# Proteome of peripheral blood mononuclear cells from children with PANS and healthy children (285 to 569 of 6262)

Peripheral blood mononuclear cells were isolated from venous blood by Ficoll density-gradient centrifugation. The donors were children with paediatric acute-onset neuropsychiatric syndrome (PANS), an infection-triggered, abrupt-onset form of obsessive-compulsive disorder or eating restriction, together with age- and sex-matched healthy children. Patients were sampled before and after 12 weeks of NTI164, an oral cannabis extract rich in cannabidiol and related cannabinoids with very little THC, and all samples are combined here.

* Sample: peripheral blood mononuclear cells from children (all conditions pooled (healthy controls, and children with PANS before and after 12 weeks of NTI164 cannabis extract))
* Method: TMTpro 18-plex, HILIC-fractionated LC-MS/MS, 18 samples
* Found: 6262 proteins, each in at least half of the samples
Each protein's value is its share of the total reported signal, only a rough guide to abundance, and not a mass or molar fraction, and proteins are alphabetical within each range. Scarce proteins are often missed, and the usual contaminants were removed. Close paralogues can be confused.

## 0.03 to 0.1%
Alpha-2-macroglobulin (A2M); Alanine--tRNA ligase, cytoplasmic (AARS1); ATP-binding cassette sub-family E member 1 (ABCE1); ATP-binding cassette sub-family F member 1 (ABCF1); 3-ketoacyl-CoA thiolase, mitochondrial (ACAA2); Medium-chain specific acyl-CoA dehydrogenase, mitochondrial (ACADM); Very long-chain specific acyl-CoA dehydrogenase, mitochondrial (ACADVL); Apoptotic chromatin condensation inducer 1 (ACIN1); Cytoplasmic aconitate hydratase (ACO1); Double-stranded RNA-specific adenosine deaminase (ADAR); Alcohol dehydrogenase class-3 (ADH5); Adenosylhomocysteinase (AHCY); Apoptosis-inducing factor 1, mitochondrial (AIFM1); 4-trimethylaminobutyraldehyde dehydrogenase (ALDH9A1); Polyunsaturated fatty acid lipoxygenase ALOX12 (ALOX12); AMP deaminase 2 (AMPD2); Acidic leucine-rich nuclear phosphoprotein 32 family member A (ANP32A); Annexin A11 (ANXA11); Annexin A4 (ANXA4); AP-2 complex subunit alpha-1 (AP2A1).
AP-2 complex subunit beta (AP2B1); AP-3 complex subunit beta-1 (AP3B1); Apolipoprotein A-I (APOA1); Apolipoprotein B receptor (APOBR); Amyloid-beta precursor protein (APP); Adenine phosphoribosyltransferase (APRT); Arf-GAP with Rho-GAP domain, ANK repeat and PH domain-containing protein 1 (ARAP1); Coatomer subunit delta (ARCN1); Rho GTPase-activating protein 18 (ARHGAP18); Rho GTPase-activating protein 25 (ARHGAP25); Actin related protein 2/3 complex subunit 1B (ARPC1B); Actin-related protein 2/3 complex subunit 5 (ARPC5); Arf-GAP with SH3 domain, ANK repeat and PH domain-containing protein 1 (ASAP1); Bifunctional purine biosynthesis protein ATIC (ATIC); Serine-protein kinase ATM (ATM); Sodium/potassium-transporting ATPase subunit alpha-1 (ATP1A1); B-cell receptor-associated protein 31 (BCAP31); Tyrosine-protein kinase BTK (BTK); Complement component 1 Q subcomponent-binding protein, mitochondrial (C1QBP); Carbonic anhydrase 2 (CA2).
Multifunctional protein CAD (CAD); T-complex protein 1 subunit delta (CCT4); T-complex protein 1 subunit eta (CCT7); CD2-associated protein (CD2AP); CD9 antigen (CD9); Hsp90 co-chaperone Cdc37 (CDC37); Protein CDV3 homolog (CDV3); Clathrin interactor 1 (CLINT1); CAP-Gly domain-containing linker protein 1 (CLIP1); CCR4-NOT transcription complex subunit 1 (CNOT1); Coatomer subunit gamma-1 (COPG1); Coronin-1B (CORO1B); Coactosin-like protein (COTL1); Citrate synthase, mitochondrial (CS); Cytoplasmic FMR1-interacting protein 1 (CYFIP1); Aspartate--tRNA ligase, cytoplasmic (DARS1); Drebrin (DBN1); Dynactin subunit 2 (DCTN2); ATP-dependent RNA helicase DDX1 (DDX1); ATP-dependent RNA helicase DDX39A (DDX39A).
RNA helicase (DDX3X); Probable ATP-dependent RNA helicase DDX5 (DDX5); Protein DEK (DEK); ATP-dependent RNA helicase DHX15 (DHX15); Dihydrolipoyl dehydrogenase, mitochondrial (DLD); DnaJ homolog subfamily C member 13 (DNAJC13); DnaJ homolog subfamily C member 8 (DNAJC8); Dedicator of cytokinesis protein 10 (DOCK10); Dipeptidyl peptidase 3 (DPP3); Dihydropyrimidine dehydrogenase [NADP(+)] (DPYD); Dihydropyrimidinase-related protein 2 (DPYSL2); Elongation factor 1-beta (EEF1B2); Elongation factor 1-delta (EEF1D); EF-hand domain-containing protein D2 (EFHD2); 116 kDa U5 small nuclear ribonucleoprotein component (EFTUD2); Eukaryotic translation initiation factor 2 subunit 1 (EIF2S1); Eukaryotic translation initiation factor 3 subunit B (EIF3B); Eukaryotic translation initiation factor 3 subunit C (EIF3C/EIF3CL); Eukaryotic translation initiation factor 3 subunit G (EIF3G); Eukaryotic translation initiation factor 3 subunit L (EIF3L).
Eukaryotic translation initiation factor 4 gamma 2 (EIF4G2); Eukaryotic translation initiation factor 5B (EIF5B); EMILIN-1 (EMILIN1); Epidermal growth factor receptor substrate 15 (EPS15); Epidermal growth factor receptor substrate 15-like 1 (EPS15L1); Endoplasmic reticulum aminopeptidase 1 (ERAP1); Endoplasmic reticulum resident protein 29 (ERP29); Extended synaptotagmin-1 (ESYT1); Ena/VASP-like protein (EVL); Fumarate hydratase, mitochondrial (FH); FH1/FH2 domain-containing protein 1 (FHOD1); FK506-binding protein 15 (FKBP15); Peptidyl-prolyl cis-trans isomerase FKBP4 (FKBP4); Peptidyl-prolyl cis-trans isomerase FKBP5 (FKBP5); Glycine--tRNA ligase (GARS1); Glutamate dehydrogenase 1, mitochondrial (GLUD1/GLUD2); Golgin subfamily A member 3 (GOLGA3); Golgin subfamily B member 1 (GOLGB1); Aspartate aminotransferase, mitochondrial (GOT2); GRIP1-associated protein 1 (GRIPAP1).
Eukaryotic peptide chain release factor GTP-binding subunit ERF3A (GSPT1); Glutathione reductase, mitochondrial (GSR); Glutathione S-transferase P (GSTP1); General transcription factor II-I (GTF2I); Histone H1.10 (H1-10); Histone H1.4 (H1-4); Histone H3-7 (H3-7); Trifunctional enzyme subunit beta, mitochondrial (HADHB); Histidine--tRNA ligase, cytoplasmic (HARS1); Host cell factor 1 (HCFC1); Hepatoma-derived growth factor (HDGF); Vigilin (HDLBP); HLA class I histocompatibility antigen, A alpha chain (HLA-A); Heterogeneous nuclear ribonucleoprotein A3 (HNRNPA3); Heterogeneous nuclear ribonucleoprotein K (HNRNPK); Heterogeneous nuclear ribonucleoprotein U-like protein 1 (HNRNPUL1); Heterogeneous nuclear ribonucleoprotein U-like protein 2 (HNRNPUL2); Heparanase (HPSE); Heat shock protein beta-1 (HSPB1); 10 kDa heat shock protein, mitochondrial (HSPE1).
Heat shock protein 105 kDa (HSPH1); Isoleucine--tRNA ligase, cytoplasmic (IARS1); Isocitrate dehydrogenase [NADP] cytoplasmic (IDH1); Gamma-interferon-inducible protein 16 (IFI16); Pro-interleukin-16 (IL16); Interleukin enhancer-binding factor 2 (ILF2); Scaffold protein ILK (ILK); Inosine-5'-monophosphate dehydrogenase 2 (IMPDH2); Integrin alpha-2 (ITGA2); Integrin alpha-L (ITGAL); Integrin alpha-M (ITGAM); Integrin beta-1 (ITGB1); Integrin beta-2 (ITGB2); Inositol 1,4,5-trisphosphate-gated calcium channel ITPR2 (ITPR2); Far upstream element-binding protein 2 (KHSRP); Kinesin light chain 1 (KLC1); Importin subunit beta-1 (KPNB1); Leucine--tRNA ligase, cytoplasmic (LARS1); Delta(14)-sterol reductase LBR (LBR); L-lactate dehydrogenase B chain (LDHB).
Prelamin-A/C (LMNA); Lymphocyte-specific protein 1 (LSP1); Core histone macro-H2A.1 (MACROH2A1); Microtubule-associated protein RP/EB family member 1 (MAPRE1); Methyl-CpG-binding protein 2 (MECP2); Malectin (MLEC); E3 ubiquitin-protein ligase MYCBP2 (MYCBP2); Myosin-14 (MYH14); Myosin regulatory light chain 12A (MYL12A/MYL12B); Myosin light polypeptide 6 (MYL6); Unconventional myosin-Ig (MYO1G); Unconventional myosin-Va (MYO5A); Unconventional myosin-IXb (MYO9B); N-alpha-acetyltransferase 15, NatA auxiliary subunit (NAA15); Neutrophil cytosol factor 1 (NCF1/NCF1B/NCF1C); Nck-associated protein 1 (NCKAP1); NADH-ubiquinone oxidoreductase 75 kDa subunit, mitochondrial (NDUFS1); Nuclear factor NF-kappa-B p105 subunit (NFKB1); Na(+)/H(+) exchange regulatory cofactor NHE-RF1 (NHERF1); Nidogen-1 (NID1).
Non-POU domain-containing octamer-binding protein (NONO); Nucleophosmin (NPM1); NSFL1 cofactor p47 (NSFL1C); Nuclear pore membrane glycoprotein 210 (NUP210); Nuclear pore complex protein Nup93 (NUP93); 2-oxoglutarate dehydrogenase complex component E1 (OGDH); Obg-like ATPase 1 (OLA1); Dynamin-like GTPase OPA1, mitochondrial (OPA1); Proliferation-associated protein 2G4 (PA2G4); Protein kinase C and casein kinase substrate in neurons protein 2 (PACSIN2); Platelet-activating factor acetylhydrolase IB subunit beta (PAFAH1B1); Parkinson disease protein 7 (PARK7); cGMP-specific 3',5'-cyclic phosphodiesterase (PDE5A); Phosphatidylethanolamine-binding protein 1 (PEBP1); ATP-dependent 6-phosphofructokinase, liver type (PFKL); ATP-dependent 6-phosphofructokinase, platelet type (PFKP); Prohibitin 1 (PHB1); Phosphatidylinositol 3-kinase regulatory subunit alpha (PIK3R1); 1-phosphatidylinositol 4,5-bisphosphate phosphodiesterase gamma-2 (PLCG2); Perilipin-3 (PLIN3).
Purine nucleoside phosphorylase (PNP); DNA-directed RNA polymerase II subunit RPB1 (POLR2A); Peptidyl-prolyl cis-trans isomerase B (PPIB); Prolyl endopeptidase (PREP); Protein kinase C beta type (PRKCB); Protein kinase C delta type (PRKCD); Glucosidase 2 subunit beta (PRKCSH); Protein PRRC2C (PRRC2C); PC4 and SFRS1-interacting protein (PSIP1); Proteasome subunit alpha type-1 (PSMA1); Proteasome subunit alpha type-6 (PSMA6); 26S proteasome regulatory subunit 7 (PSMC2); 26S proteasome non-ATPase regulatory subunit 1 (PSMD1); 26S proteasome non-ATPase regulatory subunit 2 (PSMD2); 26S proteasome non-ATPase regulatory subunit 3 (PSMD3); Proteasome activator complex subunit 1 (PSME1); Proline-serine-threonine phosphatase-interacting protein 2 (PSTPIP2); Prostaglandin G/H synthase 1 (PTGS1); Protein-tyrosine kinase 2-beta (PTK2B); Receptor-type tyrosine-protein phosphatase eta (PTPRJ).
Ras-related protein Rab-10 (RAB10); Ras-related protein Rab-8A (RAB8A); GTP-binding nuclear protein Ran (RAN); Ras-related protein Rap-1b (RAP1B); Arginine--tRNA ligase, cytoplasmic (RARS1); Protein RCC2 (RCC2); ATP-dependent DNA helicase Q1 (RECQL); Replication protein A 70 kDa DNA-binding subunit (RPA1); Large ribosomal subunit protein uL4 (RPL4); Large ribosomal subunit protein uL30 (RPL7); Large ribosomal subunit protein eL8 (RPL7A); Large ribosomal subunit protein uL10 (RPLP0); Dolichyl-diphosphooligosaccharide--protein glycosyltransferase subunit 2 (RPN2); Ubiquitin-ribosomal protein eS31 fusion protein (RPS27A); Small ribosomal subunit protein eS1 (RPS3A); Small ribosomal subunit protein eS4, X isoform (RPS4X); Small ribosomal subunit protein eS6 (RPS6); Small ribosomal subunit protein uS2 (RPSA/RPSA2); Ras suppressor protein 1 (RSU1); RUN and FYVE domain-containing protein 1 (RUFY1).
RuvB-like 1 (RUVBL1); RuvB-like 2 (RUVBL2); Protein S100-A4 (S100A4); Phosphatidylinositol-3-phosphatase SAC1 (SACM1L); Scaffold attachment factor B1 (SAFB); Serine--tRNA ligase, cytoplasmic (SARS1); Spliceosome associated factor 3, U4/U6 recycling protein (SART3); Succinate dehydrogenase [ubiquinone] flavoprotein subunit, mitochondrial (SDHA); Succinate dehydrogenase [ubiquinone] iron-sulfur subunit, mitochondrial (SDHB); Protein transport protein Sec31A (SEC31A); Septin-2 (SEPTIN2); Septin-9 (SEPTIN9); SERPINE1 mRNA-binding protein 1 (SERBP1); Splicing factor 3B subunit 2 (SF3B2); Splicing factor, proline- and glutamine-rich (SFPQ); Mitochondrial adenyl nucleotide antiporter SLC25A24 (SLC25A24); ADP/ATP translocase 3 (SLC25A6); Band 3 anion transport protein (SLC4A1); SWI/SNF-related matrix-associated actin-dependent regulator of chromatin subfamily A member 5 (SMARCA5); SWI/SNF complex subunit SMARCC2 (SMARCC2).
Sorting nexin-2 (SNX2); Superoxide dismutase [Cu-Zn] (SOD1); Sulfide:quinone oxidoreductase, mitochondrial (SQOR); Serine/arginine-rich splicing factor 1 (SRSF1); Lupus La protein (SSB); Signal transducer and activator of transcription 1-alpha/beta (STAT1); Signal transducer and activator of transcription 3 (STAT3); Serine/threonine-protein kinase 4 (STK4); Stomatin (STOM); Syntaxin-binding protein 2 (STXBP2); FACT complex subunit SPT16 (SUPT16H); Tyrosine-protein kinase SYK (SYK); Heterogeneous nuclear ribonucleoprotein Q (SYNCRIP); Nesprin-1 (SYNE1); Synaptotagmin-like protein 4 (SYTL4); Threonine--tRNA ligase 1, cytoplasmic (TARS1); Transcription elongation regulator 1 (TCERG1); Thyroid hormone receptor-associated protein 3 (THRAP3); Tropomodulin-3 (TMOD3); DNA topoisomerase 1 (TOP1).
Tropomyosin beta chain (TPM2); Transcription intermediary factor 1-beta (TRIM28); Tubulin alpha-8 chain (TUBA8); Tubulin beta-4B chain (TUBB4B); Twinfilin-2 (TWF2); Thymidine phosphorylase (TYMP); SUMO-activating enzyme subunit 2 (UBA2); Ubiquitin-like modifier-activating enzyme 7 (UBA7); Ubiquitin-associated and SH3 domain-containing protein B (UBASH3B); Nucleolar transcription factor 1 (UBTF); E3 UFM1-protein ligase 1 (UFL1); Regulator of nonsense transcripts 1 (UPF1); Cytochrome b-c1 complex subunit 2, mitochondrial (UQCRC2); Ubiquitin carboxyl-terminal hydrolase 15 (USP15); Ubiquitin carboxyl-terminal hydrolase 47 (USP47); Ubiquitin carboxyl-terminal hydrolase 7 (USP7); Ubiquitin carboxyl-terminal hydrolase 9X (USP9X); Valine--tRNA ligase (VARS1); Proto-oncogene vav (VAV1); Intermembrane lipid transfer protein VPS13A (VPS13A).
Vacuolar protein sorting-associated protein 4B (VPS4B); Xaa-Pro aminopeptidase 1 (XPNPEP1); 14-3-3 protein epsilon (YWHAE); Zyxin (ZYX); Zinc finger ZZ-type and EF-hand domain-containing protein 1 (ZZEF1).